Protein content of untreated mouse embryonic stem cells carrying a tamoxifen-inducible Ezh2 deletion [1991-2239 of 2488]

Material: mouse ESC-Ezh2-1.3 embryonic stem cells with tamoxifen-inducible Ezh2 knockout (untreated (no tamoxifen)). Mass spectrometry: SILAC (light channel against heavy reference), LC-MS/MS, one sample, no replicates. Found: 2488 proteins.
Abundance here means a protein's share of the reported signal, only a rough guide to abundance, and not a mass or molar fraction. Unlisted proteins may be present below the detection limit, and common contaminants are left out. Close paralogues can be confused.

1991. Ccdc47 (PAT complex subunit CCDC47)  11 ppm
1992. Apool (MICOS complex subunit Mic27)  11 ppm
1993. Exosc10 (Exosome complex component 10)  11 ppm
1994. Hmmr (Hyaluronan mediated motility receptor)  11 ppm
1995. Nfyc (Nuclear transcription factor Y subunit gamma)  11 ppm
1996. Ehmt2 (Histone-lysine N-methyltransferase EHMT2)  11 ppm
1997. Pmvk (Phosphomevalonate kinase)  11 ppm
1998. Myo1b (Unconventional myosin-Ib)  11 ppm
1999. Rars2 (Probable arginine--tRNA ligase, mitochondrial)  11 ppm
2000. Sdhc (Succinate dehydrogenase cytochrome b560 subunit, mitochondrial)  11 ppm
2001. Snx6 (Sorting nexin-6)  11 ppm
2002. Scaf4 (SR-related and CTD-associated factor 4)  11 ppm
2003. Fhl1 (Four and a half LIM domains protein 1)  11 ppm
2004. Zwint (Outer kinetochore KNL1 complex subunit ZWINT)  11 ppm
2005. Fdft1 (Squalene synthase)  11 ppm
2006. Samhd1 (Deoxynucleoside triphosphate triphosphohydrolase SAMHD1)  11 ppm
2007. Gabarapl2 (Gamma-aminobutyric acid receptor-associated protein-like 2)  11 ppm
2008. Fabp5 (Fatty acid-binding protein 5)  11 ppm
2009. Dnaaf10 (Dynein axonemal assembly factor 10)  11 ppm
2010. Tmem214 (Transmembrane protein 214)  11 ppm
2011. Timm9 (Mitochondrial import inner membrane translocase subunit Tim9)  11 ppm
2012. Czib (CXXC motif containing zinc binding protein)  11 ppm
2013. Plcg2 (1-phosphatidylinositol 4,5-bisphosphate phosphodiesterase gamma-2)  11 ppm
2014. Aip (AH receptor-interacting protein)  11 ppm
2015. Otud6b (Deubiquitinase OTUD6B)  11 ppm
2016. Tk1 (Thymidine kinase, cytosolic)  11 ppm
2017. Polr1a (DNA-directed RNA polymerase I subunit RPA1)  11 ppm
2018. Arl1 (ADP-ribosylation factor-like protein 1)  11 ppm
2019. Cks2 (Cyclin-dependent kinases regulatory subunit 2)  11 ppm
2020. Psmg3 (Proteasome assembly chaperone 3)  11 ppm
2021. Esyt1 (Extended synaptotagmin-1)  11 ppm
2022. Ppp1r10 (Serine/threonine-protein phosphatase 1 regulatory subunit 10)  11 ppm
2023. Clasp1/Clasp2 (CLIP-associating protein 1)  10 ppm
2024. Crk (Adapter molecule crk)  10 ppm
2025. Gnas (Guanine nucleotide-binding protein G(s) subunit alpha isoforms short)  10 ppm
2026. Eif4e2 (Eukaryotic translation initiation factor 4E type 2)  10 ppm
2027. Sptlc2 (Serine palmitoyltransferase 2)  10 ppm
2028. Prkar1a (cAMP-dependent protein kinase type I-alpha regulatory subunit)  10 ppm
2029. Nipsnap3b (Protein NipSnap homolog 3B)  10 ppm
2030. Cbr3 (Carbonyl reductase [NADPH] 3)  10 ppm
2031. Ivns1abp (Influenza virus NS1A-binding protein homolog)  10 ppm
2032. Dhx36 (ATP-dependent DNA/RNA helicase DHX36)  10 ppm
2033. Mphosph8 (M-phase phosphoprotein 8)  10 ppm
2034. Rdh11 (Retinol dehydrogenase 11)  10 ppm
2035. Niban1 (Protein Niban 1)  10 ppm
2036. Klf5 (Krueppel-like factor 5)  10 ppm
2037. Ythdf3 (YTH domain-containing family protein 3)  10 ppm
2038. Pafah1b3 (Platelet-activating factor acetylhydrolase IB subunit alpha1)  10 ppm
2039. P4ha1 (Prolyl 4-hydroxylase subunit alpha-1)  10 ppm
2040. Ndufaf2 (NADH dehydrogenase [ubiquinone] 1 alpha subcomplex assembly factor 2)  10 ppm
2041. Ppat (Amidophosphoribosyltransferase)  10 ppm
2042. Mkrn1 (E3 ubiquitin-protein ligase makorin-1)  10 ppm
2043. Orc3 (Origin recognition complex subunit 3)  10 ppm
2044. Rala (Ras-related protein Ral-A)  10 ppm
2045. Aspscr1 (Tether containing UBX domain for GLUT4)  10 ppm
2046. Rbm42 (RNA-binding protein 42)  10 ppm
2047. Dppa2 (Developmental pluripotency-associated protein 2)  9.9 ppm
2048. Tom1 (Target of Myb1 membrane trafficking protein)  9.8 ppm
2049. Atp6v0d1 (V-type proton ATPase subunit d 1)  9.8 ppm
2050. Fnbp4 (Formin-binding protein 4)  9.8 ppm
2051. Rnpep (Aminopeptidase B)  9.8 ppm
2052. Pef1 (Peflin)  9.7 ppm
2053. Igbp1 (Immunoglobulin-binding protein 1)  9.7 ppm
2054. Gorasp2 (Golgi reassembly-stacking protein 2)  9.7 ppm
2055. Hikeshi (Protein Hikeshi)  9.7 ppm
2056. Srp9 (Signal recognition particle 9 kDa protein)  9.7 ppm
2057. Trip13 (Pachytene checkpoint protein 2 homolog)  9.6 ppm
2058. Phpt1 (14 kDa phosphohistidine phosphatase)  9.6 ppm
2059. Ddah2 (Putative hydrolase DDAH2)  9.6 ppm
2060. Tmx3 (Protein disulfide-isomerase TMX3)  9.6 ppm
2061. Hexa (Beta-hexosaminidase subunit alpha)  9.6 ppm
2062. Cd151 (CD151 antigen)  9.5 ppm
2063. Sec63 (Translocation protein SEC63 homolog)  9.5 ppm
2064. Pacsin2 (Protein kinase C and casein kinase substrate in neurons protein 2)  9.4 ppm
2065. Eps15l1 (Epidermal growth factor receptor substrate 15-like 1)  9.4 ppm
2066. Wapl (Wings apart-like protein homolog)  9.4 ppm
2067. Zranb2 (Zinc finger Ran-binding domain-containing protein 2)  9.4 ppm
2068. Sbds (Ribosome maturation protein SBDS)  9.3 ppm
2069. Gmfb/Gmfg (Glia maturation factor beta)  9.3 ppm
2070. Crip2 (Cysteine-rich protein 2)  9.3 ppm
2071. Gpd1l (Glycerol-3-phosphate dehydrogenase 1-like protein)  9.2 ppm
2072. Rtf1 (RNA polymerase-associated protein RTF1 homolog)  9.2 ppm
2073. Ints4 (Integrator complex subunit 4)  9.1 ppm
2074. Mrpl44 (Large ribosomal subunit protein mL44)  9.1 ppm
2075. Gins4 (DNA replication complex GINS protein SLD5)  9.1 ppm
2076. Phax (Phosphorylated adapter RNA export protein)  9.1 ppm
2077. Chd1/Chd2 (Chromodomain-helicase-DNA-binding protein 1)  9 ppm
2078. Pitpna (Phosphatidylinositol transfer protein alpha isoform)  9 ppm
2079. Ppp4r3a (Serine/threonine-protein phosphatase 4 regulatory subunit 3A)  9 ppm
2080. Slc7a1 (High affinity cationic amino acid transporter 1)  9 ppm
2081. Mrps18b (Small ribosomal subunit protein mS40)  9 ppm
2082. Ppwd1 (Peptidylprolyl isomerase domain and WD repeat-containing protein 1)  9 ppm
2083. Sdf2l1 (Stromal cell-derived factor 2-like protein 1)  8.9 ppm
2084. Tsnax (Translin-associated protein X)  8.9 ppm
2085. Ubl4a (Ubiquitin-like protein 4A)  8.9 ppm
2086. Sumf2 (Inactive C-alpha-formylglycine-generating enzyme 2)  8.9 ppm
2087. Gpc4 (Glypican-4)  8.9 ppm
2088. Plekhf1 (Pleckstrin homology domain-containing family F member 1)  8.9 ppm
2089. Hmgn2 (Non-histone chromosomal protein HMG-17)  8.8 ppm
2090. Nudcd1 (NudC domain-containing protein 1)  8.8 ppm
2091. Ndufa7 (NADH dehydrogenase [ubiquinone] 1 alpha subcomplex subunit 7)  8.8 ppm
2092. Dsg2 (Desmoglein-2)  8.7 ppm
2093. Drap1 (Dr1-associated corepressor)  8.7 ppm
2094. Pin4 (Peptidyl-prolyl cis-trans isomerase NIMA-interacting 4)  8.7 ppm
2095. Trmt5 (tRNA (guanine(37)-N(1))-methyltransferase)  8.6 ppm
2096. Riok2 (Serine/threonine-protein kinase RIO2)  8.6 ppm
2097. Mad1l1 (Mitotic spindle assembly checkpoint protein MAD1)  8.5 ppm
2098. Cwc22 (Pre-mRNA-splicing factor CWC22 homolog)  8.5 ppm
2099. Nop53 (Ribosome biogenesis protein NOP53)  8.5 ppm
2100. Tbc1d15 (TBC1 domain family member 15)  8.5 ppm
2101. Dhrs7b (Dehydrogenase/reductase SDR family member 7B)  8.5 ppm
2102. Jmjd1c (Probable JmjC domain-containing histone demethylation protein 2C)  8.5 ppm
2103. Nisch (Nischarin)  8.5 ppm
2104. Abcd3 (ATP-binding cassette sub-family D member 3)  8.5 ppm
2105. Golph3 (Golgi phosphoprotein 3)  8.4 ppm
2106. Exosc9 (Exosome complex component RRP45)  8.4 ppm
2107. Helb (DNA helicase B)  8.4 ppm
2108. Tomm6 (Mitochondrial import receptor subunit TOM6 homolog)  8.4 ppm
2109. Plin2 (Perilipin-2)  8.3 ppm
2110. Ap2s1 (AP-2 complex subunit sigma)  8.3 ppm
2111. Exosc6 (Exosome complex component MTR3)  8.3 ppm
2112. Sox2 (Transcription factor SOX-2)  8.3 ppm
2113. Fam136a (Protein FAM136A)  8.3 ppm
2114. Rpap1 (RNA polymerase II-associated protein 1)  8.2 ppm
2115. Chaf1b (Chromatin assembly factor 1 subunit B)  8.2 ppm
2116. Zc3h18 (Zinc finger CCCH domain-containing protein 18)  8.2 ppm
2117. Anpep (Aminopeptidase N)  8.2 ppm
2118. Wdhd1 (WD repeat and HMG-box DNA-binding protein 1)  8.1 ppm
2119. Nudt11/Nudt10/Nudt4 (Diphosphoinositol polyphosphate phosphohydrolase 3-beta)  8.1 ppm
2120. Prim2 (DNA primase large subunit)  8.1 ppm
2121. Babam2 (BRISC and BRCA1-A complex member 2)  8 ppm
2122. Ppp1r2 (Protein phosphatase inhibitor 2)  8 ppm
2123. Acadl (Long-chain specific acyl-CoA dehydrogenase, mitochondrial)  7.9 ppm
2124. Cpt1a (Carnitine O-palmitoyltransferase 1, liver isoform)  7.9 ppm
2125. Bpnt2 (Golgi-resident adenosine 3',5'-bisphosphate 3'-phosphatase)  7.9 ppm
2126. Pex14 (Peroxisomal membrane protein PEX14)  7.9 ppm
2127. Tfam (Transcription factor A, mitochondrial)  7.9 ppm
2128. Sec62 (Translocation protein SEC62)  7.9 ppm
2129. Txndc9 (Thioredoxin domain-containing protein 9)  7.9 ppm
2130. Gaa (Lysosomal alpha-glucosidase)  7.8 ppm
2131. Copg2 (Coatomer subunit gamma-2)  7.8 ppm
2132. Ubr2 (E3 ubiquitin-protein ligase UBR2)  7.8 ppm
2133. Fbxo2 (F-box only protein 2)  7.8 ppm
2134. Gsk3a (Glycogen synthase kinase-3 alpha)  7.8 ppm
2135. Zyx (Zyxin)  7.7 ppm
2136. Trappc3 (Trafficking protein particle complex subunit 3)  7.7 ppm
2137. Scfd1 (Sec1 family domain-containing protein 1)  7.7 ppm
2138. Ccdc25 (Coiled-coil domain-containing protein 25)  7.7 ppm
2139. Fkbp9 (Peptidyl-prolyl cis-trans isomerase FKBP9)  7.6 ppm
2140. Mettl1 (tRNA (guanine-N(7)-)-methyltransferase)  7.6 ppm
2141. Fads2 (Acyl-CoA 6-desaturase)  7.5 ppm
2142. Birc6 (Dual E2 ubiquitin-conjugating enzyme/E3 ubiquitin-protein ligase BIRC6)  7.5 ppm
2143. Virma (Protein virilizer homolog)  7.5 ppm
2144. Wdr33 (pre-mRNA 3' end processing protein WDR33)  7.5 ppm
2145. Ykt6 (Synaptobrevin homolog YKT6)  7.5 ppm
2146. Ube2e1/Ube2e2/Ube2e3 (Ubiquitin-conjugating enzyme E2 E1)  7.4 ppm
2147. Epcam (Epithelial cell adhesion molecule)  7.4 ppm
2148. Cirbp (Cold-inducible RNA-binding protein)  7.4 ppm
2149. Cltb (Clathrin light chain B)  7.4 ppm
2150. Rpap3 (RNA polymerase II-associated protein 3)  7.4 ppm
2151. Fam162a (Protein FAM162A)  7.3 ppm
2152. Ltv1 (Protein LTV1 homolog)  7.3 ppm
2153. Ddx49 (Probable ATP-dependent RNA helicase DDX49)  7.3 ppm
2154. Pus7 (Pseudouridylate synthase 7 homolog)  7.3 ppm
2155. Psme2 (Proteasome activator complex subunit 2)  7.3 ppm
2156. Rexo2 (Oligoribonuclease, mitochondrial)  7.2 ppm
2157. Prmt3 (Protein arginine N-methyltransferase 3)  7.2 ppm
2158. Vkorc1l1 (Vitamin K epoxide reductase complex subunit 1-like protein 1)  7.2 ppm
2159. Actbl2 (Beta-actin-like protein 2)  7.2 ppm
2160. Ptpa (Serine/threonine-protein phosphatase 2A activator)  7.1 ppm
2161. Cd2bp2 (CD2 antigen cytoplasmic tail-binding protein 2)  7.1 ppm
2162. Cnot8 (CCR4-NOT transcription complex subunit 8)  7.1 ppm
2163. Coa7 (Cytochrome c oxidase assembly factor 7)  7 ppm
2164. Ptpn23 (Tyrosine-protein phosphatase non-receptor type 23)  7 ppm
2165. Thoc7 (THO complex subunit 7 homolog)  7 ppm
2166. Micos10 (MICOS complex subunit Mic10)  7 ppm
2167. Ppm1a (Protein phosphatase 1A)  7 ppm
2168. Ube2z (Ubiquitin-conjugating enzyme E2 Z)  6.9 ppm
2169. Dnajc10 (DnaJ homolog subfamily C member 10)  6.9 ppm
2170. Tlk2/Tlk1 (Serine/threonine-protein kinase tousled-like 2)  6.9 ppm
2171. Sinhcaf (SIN3-HDAC complex-associated factor)  6.9 ppm
2172. Ubr5 (E3 ubiquitin-protein ligase UBR5)  6.8 ppm
2173. Tle6 (Transducin-like enhancer protein 6)  6.8 ppm
2174. Spout1 (28S rRNA (uridine-N(3))-methyltransferase)  6.8 ppm
2175. Tbl2 (Transducin beta-like protein 2)  6.8 ppm
2176. Mpi (Mannose-6-phosphate isomerase)  6.8 ppm
2177. Gnai3 (Guanine nucleotide-binding protein G(i) subunit alpha-3)  6.8 ppm
2178. Capg (Macrophage-capping protein)  6.7 ppm
2179. Dpm1 (Dolichol-phosphate mannosyltransferase subunit 1)  6.7 ppm
2180. Rps19bp1 (Active regulator of SIRT1)  6.6 ppm
2181. Epb41l1 (Band 4.1-like protein 1)  6.6 ppm
2182. Dnajb1 (DnaJ homolog subfamily B member 1)  6.6 ppm
2183. Kntc1 (Kinetochore-associated protein 1)  6.5 ppm
2184. Srfbp1 (Serum response factor-binding protein 1)  6.4 ppm
2185. Arl8b (ADP-ribosylation factor-like protein 8B)  6.4 ppm
2186. Prpf3 (U4/U6 small nuclear ribonucleoprotein Prp3)  6.3 ppm
2187. Acsf2 (Medium-chain acyl-CoA ligase ACSF2, mitochondrial)  6.3 ppm
2188. Scrib (Protein scribble homolog)  6.3 ppm
2189. Mme (Neprilysin)  6.3 ppm
2190. Ufd1 (Ubiquitin recognition factor in ER-associated degradation protein 1)  6.3 ppm
2191. Slc25a1 (Tricarboxylate transport protein, mitochondrial)  6.3 ppm
2192. Hk1 (Hexokinase-1)  6.3 ppm
2193. Igf2bp2 (Insulin-like growth factor 2 mRNA-binding protein 2)  6.2 ppm
2194. Ttf2 (Transcription termination factor 2)  6.2 ppm
2195. Nop9 (Nucleolar protein 9)  6.2 ppm
2196. Kri1 (Protein KRI1 homolog)  6.2 ppm
2197. Ppan (Suppressor of SWI4 1 homolog)  6.1 ppm
2198. Xrcc1 (DNA repair protein XRCC1)  6.1 ppm
2199. Prim1 (DNA primase small subunit)  6.1 ppm
2200. Git1 (ARF GTPase-activating protein GIT1)  6.1 ppm
2201. Cpsf7 (Cleavage and polyadenylation specificity factor subunit 7)  6.1 ppm
2202. Faf2 (FAS-associated factor 2)  6 ppm
2203. Ciao1 (Probable cytosolic iron-sulfur protein assembly protein CIAO1)  6 ppm
2204. Mrpl46 (Large ribosomal subunit protein mL46)  6 ppm
2205. Mrpl48 (Large ribosomal subunit protein mL48)  5.9 ppm
2206. Bpnt1 (3'(2'),5'-bisphosphate nucleotidase 1)  5.9 ppm
2207. Supv3l1 (ATP-dependent RNA helicase SUPV3L1, mitochondrial)  5.8 ppm
2208. Rab35 (Ras-related protein Rab-35)  5.8 ppm
2209. Polr2i (DNA-directed RNA polymerase II subunit RPB9)  5.8 ppm
2210. Smad3/Smad9/Smad2/… (Mothers against decapentaplegic homolog 3)  5.7 ppm
2211. Dbr1 (Lariat debranching enzyme)  5.7 ppm
2212. Oxnad1 (Oxidoreductase NAD-binding domain-containing protein 1)  5.7 ppm
2213. Mcts1/Mcts2 (Malignant T-cell-amplified sequence 1)  5.6 ppm
2214. Cd2ap (CD2-associated protein)  5.6 ppm
2215. S100a10 (Protein S100-A10)  5.6 ppm
2216. Kif4 (Chromosome-associated kinesin KIF4)  5.6 ppm
2217. Tmem11 (Transmembrane protein 11, mitochondrial)  5.5 ppm
2218. Denr (Density-regulated protein)  5.5 ppm
2219. Aldh5a1 (Succinate-semialdehyde dehydrogenase, mitochondrial)  5.5 ppm
2220. Saal1 (Protein SAAL1)  5.5 ppm
2221. Mrpl47 (Large ribosomal subunit protein uL29m)  5.5 ppm
2222. Kdm5b (Lysine-specific demethylase 5B)  5.4 ppm
2223. Kif2a (Kinesin-like protein KIF2A)  5.4 ppm
2224. Oxa1l (Mitochondrial inner membrane protein OXA1L)  5.4 ppm
2225. Ap3d1 (AP-3 complex subunit delta-1)  5.4 ppm
2226. Anapc7 (Anaphase-promoting complex subunit 7)  5.4 ppm
2227. Cul5 (Cullin-5)  5.3 ppm
2228. Drg2 (Developmentally-regulated GTP-binding protein 2)  5.3 ppm
2229. Kif13a (Kinesin-like protein KIF13A)  5.3 ppm
2230. Pold3 (DNA polymerase delta subunit 3)  5.3 ppm
2231. Baz2a (Bromodomain adjacent to zinc finger domain protein 2A)  5.3 ppm
2232. Ddx4 (ATP-dependent RNA helicase DDX4)  5.2 ppm
2233. Sltm (SAFB-like transcription modulator)  5.2 ppm
2234. Ythdf2 (YTH domain-containing family protein 2)  5.2 ppm
2235. Hdac6 (Protein deacetylase HDAC6)  5.2 ppm
2236. Armt1 (Damage-control phosphatase ARMT1)  5.2 ppm
2237. Mrpl40 (Large ribosomal subunit protein mL40)  5.2 ppm
2238. Sacm1l (Phosphatidylinositol-3-phosphatase SAC1)  5.2 ppm
2239. Ints1 (Integrator complex subunit 1)  5.2 ppm